**Gallus gallus SNW1 – SNW domain-containing protein 1 [F1NNJ3]**

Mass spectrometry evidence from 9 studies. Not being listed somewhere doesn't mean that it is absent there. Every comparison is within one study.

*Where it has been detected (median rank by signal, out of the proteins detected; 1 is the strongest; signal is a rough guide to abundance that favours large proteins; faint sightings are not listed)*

- liver — no. 870 of 5300 (1 study)
- bursa of Fabricius (Gallus gallus with Reticuloendotheliosis virus) — no. 1100 of 5600 (1 study)
- DT40 cells — no. 1100 of 5100 (2 studies, 670 to 1400)
- midbrain — no. 1200 of 5800 (1 study)
- chondrogenic micromass culture — no. 1300 of 5900 (1 study)
- brain — no. 2200 of 6300 (1 study)
- embryonic fibroblasts — no. 1500 of 2300 (1 study)

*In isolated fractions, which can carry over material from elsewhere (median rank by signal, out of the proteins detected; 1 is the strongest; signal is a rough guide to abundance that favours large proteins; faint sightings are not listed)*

- DT40 cells, chromatin — no. 79 of 4200 (1 study)

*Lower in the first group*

- chondrogenic micromass cultures from chicken embryonic limb bud chondroprogenitor cells | day 6 vs day 1 of chondrogenic culture | 3.2× (n=3)

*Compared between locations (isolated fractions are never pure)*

- Gallus gallus embryo cells | migrasomes (collagen) vs cell body | 2.7× lower (n=3)
- Gallus gallus embryo cells | migrasomes (trypsin) vs cell body | 2.6× lower (n=2)